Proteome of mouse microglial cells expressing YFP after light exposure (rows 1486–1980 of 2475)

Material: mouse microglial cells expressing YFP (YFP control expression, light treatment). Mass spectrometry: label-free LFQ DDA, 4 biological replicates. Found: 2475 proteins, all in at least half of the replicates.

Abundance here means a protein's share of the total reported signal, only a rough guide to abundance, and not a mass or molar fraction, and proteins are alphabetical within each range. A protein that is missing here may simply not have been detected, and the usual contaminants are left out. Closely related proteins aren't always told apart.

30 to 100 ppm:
Gene	Name
Aaas	Aladin
Aacs	Acetoacetyl-CoA synthetase
Abcc1	Multidrug resistance-associated protein 1
Abt1	Activator of basal transcription 1
Acaa1a/Acaa1b	3-ketoacyl-CoA thiolase A, peroxisomal
Acaca	Acetyl-CoA carboxylase 1
Acadm	Medium-chain specific acyl-CoA dehydrogenase, mitochondrial
Acat1	Acetyl-CoA acetyltransferase, mitochondrial
Acbd3	Golgi resident protein GCP60
Acsl5	Long-chain-fatty-acid--CoA ligase 5
Actr1a	Alpha-centractin
Adprh	ADP-ribosylhydrolase ARH1
Adrm1	Proteasomal ubiquitin receptor ADRM1
Adss1	Adenylosuccinate synthetase isozyme 1
Afdn	Afadin
Agpat5	1-acyl-sn-glycerol-3-phosphate acyltransferase epsilon
Aim2	Interferon-inducible protein AIM2
Aimp1	Aminoacyl tRNA synthase complex-interacting multifunctional protein 1
Akt1	RAC-alpha serine/threonine-protein kinase
Alcam	CD166 antigen
Aldh3a2	Aldehyde dehydrogenase family 3 member A2
Aldoc	Fructose-bisphosphate aldolase C
Alox5ap	Arachidonate 5-lipoxygenase-activating protein
Ampd2	AMP deaminase 2
Ankrd17	Ankyrin repeat domain-containing protein 17
Ano6	Anoctamin-6
Anxa11	Annexin A11
Ap2a1	AP-2 complex subunit alpha-1
Ap2s1	AP-2 complex subunit sigma
Ap3m1	AP-3 complex subunit mu-1
Apeh	Acylamino-acid-releasing enzyme
Apip	Methylthioribulose-1-phosphate dehydratase
Apool	MICOS complex subunit Mic27
Arhgef7	Rho guanine nucleotide exchange factor 7
Arih1	E3 ubiquitin-protein ligase ARIH1
Ascc3	Activating signal cointegrator 1 complex subunit 3
Atad3a	ATPase family AAA domain-containing protein 3A
Atg7	Ubiquitin-like modifier-activating enzyme ATG7
Atl2	Atlastin-2
Atp13a1	Endoplasmic reticulum transmembrane helix translocase
Atpaf2	ATP synthase mitochondrial F1 complex assembly factor 2
Atrx	Transcriptional regulator ATRX
Babam2	BRISC and BRCA1-A complex member 2
Bag2	BAG family molecular chaperone regulator 2
Bag6	Large proline-rich protein BAG6
Basp1	Brain acid soluble protein 1
Bcat1	Branched-chain-amino-acid aminotransferase, cytosolic
Bola2	BolA-like protein 2
Brcc3	Lys-63-specific deubiquitinase BRCC36
Btk	Tyrosine-protein kinase BTK
Bud23	18S rRNA (guanine-N(7))-methyltransferase
Calu	Calumenin
Casp1	Caspase-1
Cast	Calpastatin
Cbr4	3-oxoacyl-[acyl-carrier-protein] reductase
Ccnt1	Cyclin-T1
Cd14	Monocyte differentiation antigen CD14
Cd47	Leukocyte surface antigen CD47
Cd82	CD82 antigen
Cdca8	Borealin
Cdk2	Cyclin-dependent kinase 2
Cdv3	Protein CDV3
Cep170	Centrosomal protein of 170 kDa
Chaf1a	Chromatin assembly factor 1 subunit A
Chaf1b	Chromatin assembly factor 1 subunit B
Chtop	Chromatin target of PRMT1 protein
Clns1a	Methylosome subunit pICln
Clptm1	Putative lipid scramblase CLPTM1
Cmas	N-acylneuraminate cytidylyltransferase
Cmtr1	Cap-specific mRNA (nucleoside-2'-O-)-methyltransferase 1
Cnot1	CCR4-NOT transcription complex subunit 1
Cnpy2	Protein canopy homolog 2
Copg2	Coatomer subunit gamma-2
Cops4	COP9 signalosome complex subunit 4
Cops5	COP9 signalosome complex subunit 5
Cops7a	COP9 signalosome complex subunit 7a
Cpsf2	Cleavage and polyadenylation specificity factor subunit 2
Crnkl1	Crooked neck-like protein 1
Cryz	Quinone oxidoreductase
Cryzl1	Quinone oxidoreductase-like protein 1
Csk	Tyrosine-protein kinase CSK
Cstf3	Cleavage stimulation factor subunit 3
Ctbp2	C-terminal-binding protein 2
Ctcf	Transcriptional repressor CTCF
Ctnnbl1	Beta-catenin-like protein 1
Ctps2	CTP synthase 2
Ctr9	RNA polymerase-associated protein CTR9 homolog
Ctu2	Cytoplasmic tRNA 2-thiolation protein 2
Cul2	Cullin-2
Cul5	Cullin-5
Custos	Protein CUSTOS
Cwc22	Pre-mRNA-splicing factor CWC22 homolog
Cyb5r1	NADH-cytochrome b5 reductase 1
Cybc1	Cytochrome b-245 chaperone 1
Cyp11a1	Cholesterol side-chain cleavage enzyme, mitochondrial
Cyria	CYFIP-related Rac1 interactor A
Dap3	Small ribosomal subunit protein mS29
Dbnl	Drebrin-like protein
Dbt	Lipoamide acyltransferase component of branched-chain alpha-keto acid dehydrogenase complex, mitochondrial
Ddi2	Protein DDI1 homolog 2
Ddx49	Probable ATP-dependent RNA helicase DDX49
Ddx51	ATP-dependent RNA helicase DDX51
Ddx55	ATP-dependent RNA helicase DDX55
Dennd10	DENN domain-containing protein 10
Dgkz	Diacylglycerol kinase zeta
Dhcr7	7-dehydrocholesterol reductase
Dhrs4	Dehydrogenase/reductase SDR family member 4
Dhrs7	Dehydrogenase/reductase SDR family member 7
Dhx36	ATP-dependent DNA/RNA helicase DHX36
Dnajc7	DnaJ homolog subfamily C member 7
Dnm1l	Dynamin-1-like protein
Dnpep	Aspartyl aminopeptidase
Dnph1	5-hydroxymethyl-dUMP N-hydrolase
Dock10	Dedicator of cytokinesis protein 10
Drap1	Dr1-associated corepressor
Dut	Deoxyuridine 5'-triphosphate nucleotidohydrolase
Echs1	Enoyl-CoA hydratase, mitochondrial
Ecpas	Proteasome adapter and scaffold protein ECM29
Eef1akmt4	EEF1A lysine methyltransferase 4
Eef1e1	Eukaryotic translation elongation factor 1 epsilon-1
Eefsec	Selenocysteine-specific elongation factor
Eif2ak2	Interferon-induced, double-stranded RNA-activated protein kinase
Eif2b1	Translation initiation factor eIF2B subunit alpha
Eif3j1/Eif3j2	Eukaryotic translation initiation factor 3 subunit J-A
Eif4h	Eukaryotic translation initiation factor 4H
Eloa	Elongin-A
Elob	Elongin-B
Elp2	Elongator complex protein 2
Elp3	Elongator complex protein 3
Eml4	Echinoderm microtubule-associated protein-like 4
Epb41	Protein 4.1
Eri1	3'-5' exoribonuclease 1
Erlin1	Erlin-1
Erlin2	Erlin-2
Ermp1	Endoplasmic reticulum metallopeptidase 1
Esyt2	Extended synaptotagmin-2
Etfb	Electron transfer flavoprotein subunit beta
Ewsr1	RNA-binding protein EWS
Exosc10	Exosome complex component 10
Exosc8	Exosome complex component RRP43
Ezr	Ezrin
Faf2	FAS-associated factor 2
Fam111a	Serine protease FAM111A
FAM120A	Constitutive coactivator of PPAR-gamma-like protein 1
Far1	Fatty acyl-CoA reductase 1
Fcgr1	High affinity immunoglobulin gamma Fc receptor I
Fkbp11	Peptidyl-prolyl cis-trans isomerase FKBP11
Fkbp2	Peptidyl-prolyl cis-trans isomerase FKBP2
Fkbp8	Peptidyl-prolyl cis-trans isomerase FKBP8
Flii	Protein flightless-1 homolog
Fmr1	Fragile X messenger ribonucleoprotein 1
Fsaf1	40S small subunit processome assembly factor 1
G3bp2	Ras GTPase-activating protein-binding protein 2
Gaa	Lysosomal alpha-glucosidase
Galk2	N-acetylgalactosamine kinase
Galnt6	Polypeptide N-acetylgalactosaminyltransferase 6
Gdi1	Rab GDP dissociation inhibitor alpha
Get4	Golgi to ER traffic protein 4 homolog
Gla	Alpha-galactosidase A
Glb1	Beta-galactosidase
Glg1	Golgi apparatus protein 1
Glod4	Glyoxalase domain-containing protein 4
Gmds	GDP-mannose 4,6 dehydratase
Gmfb	Glia maturation factor beta
Gmppb	Mannose-1-phosphate guanylyltransferase catalytic subunit beta
Gmpr2	GMP reductase 2
Gnaq	Guanine nucleotide-binding protein G(q) subunit alpha
Gnas	Guanine nucleotide-binding protein G(s) subunit alpha isoforms short
Gpd1l	Glycerol-3-phosphate dehydrogenase 1-like protein
Grpel1	GrpE protein homolog 1, mitochondrial
Grwd1	Glutamate-rich WD repeat-containing protein 1
Hadh	Hydroxyacyl-coenzyme A dehydrogenase, mitochondrial
Hagh	Hydroxyacylglutathione hydrolase, mitochondrial
Hcfc1	Host cell factor 1
Hdgfl2	Hepatoma-derived growth factor-related protein 2
Heatr6	HEAT repeat-containing protein 6
Helz2	3'-5' exoribonuclease HELZ2
Hibch	3-hydroxyisobutyryl-CoA hydrolase, mitochondrial
Hmox2	Heme oxygenase 2
Hsd17b11	Estradiol 17-beta-dehydrogenase 11
Hsdl1	Inactive hydroxysteroid dehydrogenase-like protein 1
Hspbp1	Hsp70-binding protein 1
Htra2	Serine protease HTRA2, mitochondrial
Igsf8	Immunoglobulin superfamily member 8
Ilf3	Interleukin enhancer-binding factor 3
Ilkap	Integrin-linked kinase-associated serine/threonine phosphatase 2C
Imp3	U3 small nucleolar ribonucleoprotein protein IMP3
Impdh1	Inosine-5'-monophosphate dehydrogenase 1
Incenp	Inner centromere protein
Inf2	Inverted formin-2
Inpp5d	Phosphatidylinositol 3,4,5-trisphosphate 5-phosphatase 1
Ipo11	Importin-11
Isg20l2	Interferon-stimulated 20 kDa exonuclease-like 2
Isoc1	Isochorismatase domain-containing protein 1
Itgb2	Integrin beta-2
Ivd	Isovaleryl-CoA dehydrogenase, mitochondrial
Iws1	Protein IWS1 homolog
Kat14	Cysteine-rich protein 2-binding protein
Kat7	Histone acetyltransferase KAT7
Kdm1a	Lysine-specific histone demethylase 1A
Kif2a	Kinesin-like protein KIF2A
Kif4	Chromosome-associated kinesin KIF4
Kif5b	Kinesin-1 heavy chain
Kri1	Protein KRI1 homolog
Lactb	Serine beta-lactamase-like protein LACTB, mitochondrial
Larp1	La-related protein 1
Las1l	Ribosomal biogenesis protein LAS1L
Lgals3bp	Galectin-3-binding protein
Lgals9	Galectin-9
Lrp1	Prolow-density lipoprotein receptor-related protein 1
Lsm2	U6 snRNA-associated Sm-like protein LSm2
Ltn1	E3 ubiquitin-protein ligase listerin
Ltv1	Protein LTV1 homolog
Lyn	Tyrosine-protein kinase Lyn
Maoa	Amine oxidase [flavin-containing] A
Map1s	Microtubule-associated protein 1S
Map2k1	Dual specificity mitogen-activated protein kinase kinase 1
Map2k4	Dual specificity mitogen-activated protein kinase kinase 4
Map3k20	Mitogen-activated protein kinase kinase kinase 20
Map4k4/Mink1/Tnik	Mitogen-activated protein kinase kinase kinase kinase 4
Mapk14	Mitogen-activated protein kinase 14
Mapk3	Mitogen-activated protein kinase 3
Mcmbp	Mini-chromosome maintenance complex-binding protein
Mcu	Calcium uniporter protein, mitochondrial
Me1	NADP-dependent malic enzyme
Mecp2	Methyl-CpG-binding protein 2
Mettl16	RNA N(6)-adenosine-methyltransferase METTL16
Mfap1b/Mfap1a	Microfibrillar-associated protein 1B
Mfsd10	Major facilitator superfamily domain-containing protein 10
Mms19	MMS19 nucleotide excision repair protein homolog
Mob1a/Mob1b	MOB kinase activator 1A
Mpeg1	Macrophage-expressed gene 1 protein
Mpi	Mannose-6-phosphate isomerase
Mpp1	55 kDa erythrocyte membrane protein
Mrpl15	Large ribosomal subunit protein uL15m
Mrpl21	Large ribosomal subunit protein bL21m
Mrpl22	Large ribosomal subunit protein uL22m
Mrpl4	Large ribosomal subunit protein uL4m
Mrps2	Small ribosomal subunit protein uS2m
Mrps27	Small ribosomal subunit protein mS27
Mrps30	Large ribosomal subunit protein mL65
Mrps9	Small ribosomal subunit protein uS9m
Msto1	Protein misato homolog 1
Mta1	Metastasis-associated protein MTA1
Mta2	Metastasis-associated protein MTA2
Mtch1	Mitochondrial carrier homolog 1
Mthfd1l	Monofunctional C1-tetrahydrofolate synthase, mitochondrial
Mthfd2	Bifunctional methylenetetrahydrofolate dehydrogenase/cyclohydrolase, mitochondrial
Mtif2	Translation initiation factor IF-2, mitochondrial
Mtor	Serine/threonine-protein kinase mTOR
Mtpn	Myotrophin
Mtx1	Metaxin-1
Mvd	Diphosphomevalonate decarboxylase
Mvp	Major vault protein
Nae1	NEDD8-activating enzyme E1 regulatory subunit
Nagk	N-acetyl-D-glucosamine kinase
Ncln	BOS complex subunit NCLN
Ndc1	Nucleoporin NDC1
Ndufa10	NADH dehydrogenase [ubiquinone] 1 alpha subcomplex subunit 10, mitochondrial
Ndufa13	NADH dehydrogenase [ubiquinone] 1 alpha subcomplex subunit 13
Ndufa9	NADH dehydrogenase [ubiquinone] 1 alpha subcomplex subunit 9, mitochondrial
Ndufc2	NADH dehydrogenase [ubiquinone] 1 subunit C2
Ndufs1	NADH-ubiquinone oxidoreductase 75 kDa subunit, mitochondrial
Ndufs3	NADH dehydrogenase [ubiquinone] iron-sulfur protein 3, mitochondrial
Ndufv1	NADH dehydrogenase [ubiquinone] flavoprotein 1, mitochondrial
Nek9	Serine/threonine-protein kinase Nek9
Nelfe	Negative elongation factor E
Nfs1	Cysteine desulfurase
Nhp2	H/ACA ribonucleoprotein complex subunit 2
Nipbl	Nipped-B-like protein
Nmd3	60S ribosomal export protein NMD3
Nmt2	Glycylpeptide N-tetradecanoyltransferase 2
Nnt	NAD(P) transhydrogenase, mitochondrial
Nol12	Nucleolar protein 12
Nol6	Nucleolar protein 6
Nom1	Nucleolar MIF4G domain-containing protein 1
Nop9	Nucleolar protein 9
Nos2	Nitric oxide synthase, inducible
Npc1	NPC intracellular cholesterol transporter 1
Npc2	NPC intracellular cholesterol transporter 2
Nploc4	Nuclear protein localization protein 4 homolog
Nrdc	Nardilysin
Nrp2	Neuropilin-2
Nsdhl	Sterol-4-alpha-carboxylate 3-dehydrogenase, decarboxylating
Nsfl1c	NSFL1 cofactor p47
Nub1	NEDD8 ultimate buster 1
Nucks1	Nuclear ubiquitous casein and cyclin-dependent kinase substrate 1
Nup188	Nucleoporin NUP188
Nup214	Nuclear pore complex protein Nup214
Nup85	Nuclear pore complex protein Nup85
Nup88	Nuclear pore complex protein Nup88
Nxf1	Nuclear RNA export factor 1
Osbpl11	Oxysterol-binding protein-related protein 11
Otulin	Ubiquitin thioesterase otulin
Oxsr1	Serine/threonine-protein kinase OSR1
Paf1	RNA polymerase II-associated factor 1 homolog
Pafah1b2	Platelet-activating factor acetylhydrolase IB subunit alpha2
Papola	Poly(A) polymerase alpha
Parp9	Protein mono-ADP-ribosyltransferase PARP9
Parvb	Beta-parvin
Pcyox1	Prenylcysteine oxidase 1
Pdap1	28 kDa heat- and acid-stable phosphoprotein
Pdxdc1	Pyridoxal-dependent decarboxylase domain-containing protein 1
Pelp1	Proline-, glutamic acid- and leucine-rich protein 1
Pgm2	Phosphopentomutase
Pigt	GPI-anchor transamidase component PIGT
Pin1	Peptidyl-prolyl cis-trans isomerase NIMA-interacting 1
Pin4	Peptidyl-prolyl cis-trans isomerase NIMA-interacting 4
Plaa	Phospholipase A-2-activating protein
Poglut1	Protein O-glucosyltransferase 1
Pola1	DNA polymerase alpha catalytic subunit
Pold3	DNA polymerase delta subunit 3
Poldip2	Polymerase delta-interacting protein 2
Polr1a	DNA-directed RNA polymerase I subunit RPA1
Polr1c	DNA-directed RNA polymerases I and III subunit RPAC1
Polr1f	DNA-directed RNA polymerase I subunit RPA43
Polr1g	DNA-directed RNA polymerase I subunit RPA34
Polr2b	DNA-directed RNA polymerase II subunit RPB2
Pon3	Serum paraoxonase/lactonase 3
Ppm1b	Protein phosphatase 1B
Ppm1g	Protein phosphatase 1G
Ppme1	Protein phosphatase methylesterase 1
Ppp6r3	Serine/threonine-protein phosphatase 6 regulatory subunit 3
Prkaca	cAMP-dependent protein kinase catalytic subunit alpha
Prkar1a	cAMP-dependent protein kinase type I-alpha regulatory subunit
Prmt7	Protein arginine N-methyltransferase 7
Prpf38a	Pre-mRNA-splicing factor 38A
Prpf4	U4/U6 small nuclear ribonucleoprotein Prp4
Prpf6	Pre-mRNA-processing factor 6
Prpsap1	Phosphoribosyl pyrophosphate synthase-associated protein 1
Prrc2c	Protein PRRC2C
Prxl2a	Peroxiredoxin-like 2A
Psap	Prosaposin
Psmg3	Proteasome assembly chaperone 3
Psmg4	Proteasome assembly chaperone 4
Ptcd3	Small ribosomal subunit protein mS39
Ptpn1	Tyrosine-protein phosphatase non-receptor type 1
Ptpn23	Tyrosine-protein phosphatase non-receptor type 23
Pus1	Pseudouridylate synthase 1 homolog
Pus7	Pseudouridylate synthase 7 homolog
Pyhin1/Ifi214	Pyrin and HIN domain-containing protein 1
Rab18	Ras-related protein Rab-18
Rab21	Ras-related protein Rab-21
Rab31	Ras-related protein Rab-31
Rab33b	Ras-related protein Rab-33B
Rab3gap1	Rab3 GTPase-activating protein catalytic subunit
Rab3gap2	Rab3 GTPase-activating protein non-catalytic subunit
Rad21	Double-strand-break repair protein rad21 homolog
Ranbp2	E3 SUMO-protein ligase RanBP2
Rbm15	RNA-binding protein 15
Rbm19	Probable RNA-binding protein 19
Rbm26	RNA-binding protein 26
Rbm34	RNA-binding protein 34
Rcor1	REST corepressor 1
Rfc3	Replication factor C subunit 3
Rfc4	Replication factor C subunit 4
Rhot1	Mitochondrial Rho GTPase 1
Rif1	Telomere-associated protein RIF1
Rigi	Antiviral innate immune response receptor RIG-I
Riox2	Ribosomal oxygenase 2
Rnaseh2b	Ribonuclease H2 subunit B
Rnmt	mRNA cap guanine-N(7) methyltransferase
Rpa2	Replication protein A 32 kDa subunit
Rpap3	RNA polymerase II-associated protein 3
Rps19bp1	Active regulator of SIRT1
Rps6ka3	Ribosomal protein S6 kinase alpha-3
Rsl24d1	Probable ribosome biogenesis protein RLP24
Rtf1	RNA polymerase-associated protein RTF1 homolog
Safb2	Scaffold attachment factor B2
Sarnp	SAP domain-containing ribonucleoprotein
Sart3	Spliceosome associated factor 3, U4/U6 recycling protein
Sbno1	Protein strawberry notch homolog 1
Sbno2	Protein strawberry notch homolog 2
Scaf4	SR-related and CTD-associated factor 4
Scfd1	Sec1 family domain-containing protein 1
Sdcbp	Syntenin-1
Sec11c	Signal peptidase complex catalytic subunit SEC11C
Sec23ip	SEC23-interacting protein
Seh1l	Nucleoporin SEH1
Sel1l	Protein sel-1 homolog 1
Septin9	Septin-9
Serpinb8	Serpin B8
Setd3	Actin-histidine N-methyltransferase
Setd7	Histone-lysine N-methyltransferase SETD7
Sf3a1	Splicing factor 3A subunit 1
Sh3bgrl	Adapter Sh3bgrl
Sirpa	Tyrosine-protein phosphatase non-receptor type substrate 1
Skap2	Src kinase-associated phosphoprotein 2
Slc25a10	Mitochondrial dicarboxylate carrier
Slc25a24	Mitochondrial adenyl nucleotide antiporter SLC25A24
Slc39a7	Zinc transporter SLC39A7
Slc7a1	High affinity cationic amino acid transporter 1
Slco4a1	Solute carrier organic anion transporter family member 4A1
Slfn9	Schlafen family member 9
Slirp	SRA stem-loop-interacting RNA-binding protein, mitochondrial
Smc2	Structural maintenance of chromosomes protein 2
Smc3	Structural maintenance of chromosomes protein 3
Smchd1	Structural maintenance of chromosomes flexible hinge domain-containing protein 1
Smndc1	Survival of motor neuron-related-splicing factor 30
Snap23	Synaptosomal-associated protein 23
Snap47	Synaptosomal-associated protein 47
Snrnp27	U4/U6.U5 small nuclear ribonucleoprotein 27 kDa protein
Snx6	Sorting nexin-6
Snx8	Sorting nexin-8
Spart	Spartin
Sptlc2	Serine palmitoyltransferase 2
Sqstm1	Sequestosome-1
Srek1	Splicing regulatory glutamine/lysine-rich protein 1
Srp54	Signal recognition particle subunit SRP54
Stag2	Cohesin subunit SA-2
Stat3	Signal transducer and activator of transcription 3
Stk10	Serine/threonine-protein kinase 10
Stk38	Serine/threonine-protein kinase 38
Stk4	Serine/threonine-protein kinase 4
Stx4	Syntaxin-4
Stx7	Syntaxin-7
Stxbp1	Syntaxin-binding protein 1
Stxbp2	Syntaxin-binding protein 2
Suclg2	Succinate--CoA ligase [GDP-forming] subunit beta, mitochondrial
Supv3l1	ATP-dependent RNA helicase SUPV3L1, mitochondrial
Synj2bp	Synaptojanin-2-binding protein
Taok3	Serine/threonine-protein kinase TAO3
Tap2	Antigen peptide transporter 2
Tars2	Threonine--tRNA ligase, mitochondrial
Tbcb	Tubulin-folding cofactor B
Tbl1x/Tbl1xr1	F-box-like/WD repeat-containing protein TBL1X
Tbl2	Transducin beta-like protein 2
Tcea1	Transcription elongation factor A protein 1
Tex10	Testis-expressed protein 10
Tfip11	Tuftelin-interacting protein 11
Thoc2	THO complex subunit 2
Thoc5	THO complex subunit 5 homolog
Thumpd3	tRNA (guanine(6)-N(2))-methyltransferase THUMP3
Tial1	Nucleolysin TIAR
Timm23	Mitochondrial import inner membrane translocase subunit Tim23
Tm9sf2	Transmembrane 9 superfamily member 2
Tmed3	Transmembrane emp24 domain-containing protein 3
Tmem120a	Transmembrane protein 120A
Tmem214	Transmembrane protein 214
Tmem43	Transmembrane protein 43
Tmem70	Transmembrane protein 70, mitochondrial
Tmsb4x	Thymosin beta-4
Tnfaip2	Tumor necrosis factor alpha-induced protein 2
Tnpo3	Transportin-3
Tns3	Tensin-3
Tor1b	Torsin-1B
Trappc5	Trafficking protein particle complex subunit 5
Trip12	E3 ubiquitin-protein ligase TRIP12
Trip13	Pachytene checkpoint protein 2 homolog
Trmt2a	tRNA (uracil-5-)-methyltransferase homolog A
Trmt6	tRNA (adenine(58)-N(1))-methyltransferase non-catalytic subunit TRM6
Trnt1	CCA tRNA nucleotidyltransferase 1, mitochondrial
Tsfm	Elongation factor Ts, mitochondrial
Ttc39b	Tetratricopeptide repeat protein 39B
Ttll12	Tubulin--tyrosine ligase-like protein 12
Txnrd2	Thioredoxin reductase 2, mitochondrial
Uba3	NEDD8-activating enzyme E1 catalytic subunit
Uba5	Ubiquitin-like modifier-activating enzyme 5
Uba6	Ubiquitin-like modifier-activating enzyme 6
Ube2m	NEDD8-conjugating enzyme Ubc12
Ube2n	Ubiquitin-conjugating enzyme E2 N
Ube4b	Ubiquitin conjugation factor E4 B
Ubr4	E3 ubiquitin-protein ligase UBR4
Uck2	Uridine-cytidine kinase 2
Ufm1	Ubiquitin-fold modifier 1
Ufsp2	Ufm1-specific protease 2
Uqcc1	Ubiquinol-cytochrome c reductase complex assembly factor 1
Usp19	Ubiquitin carboxyl-terminal hydrolase 19
Usp7	Ubiquitin carboxyl-terminal hydrolase 7
Usp9x	Ubiquitin carboxyl-terminal hydrolase 9X
Utp25	U3 small nucleolar RNA-associated protein 25 homolog
Utp6	U3 small nucleolar RNA-associated protein 6 homolog
Vac14	Protein VAC14 homolog
Vamp3	Vesicle-associated membrane protein 3
Vmp1	Vacuole membrane protein 1
Vps11	Vacuolar protein sorting-associated protein 11 homolog
Vps26c	Vacuolar protein sorting-associated protein 26C
Vps35l	VPS35 endosomal protein-sorting factor-like
Vps4b	Vacuolar protein sorting-associated protein 4B
Washc5	WASH complex subunit 5
Wbp4	WW domain-binding protein 4
Wdfy1	WD repeat and FYVE domain-containing protein 1
Wdr55	WD repeat-containing protein 55
Wipi2	WD repeat domain phosphoinositide-interacting protein 2
Xpo7	Exportin-7
Xrcc1	DNA repair protein XRCC1
Ythdc1	YTH domain-containing protein 1
Yy1	Transcriptional repressor protein YY1
Zc3hav1	Zinc finger CCCH-type antiviral protein 1
Zfp91	E3 ubiquitin-protein ligase ZFP91
Znf280c	Zinc finger protein 280C
Znf330	Zinc finger protein 330
Znf622	Cytoplasmic 60S subunit biogenesis factor ZNF622
Znf638	Zinc finger protein 638
Zw10	Centromere/kinetochore protein zw10 homolog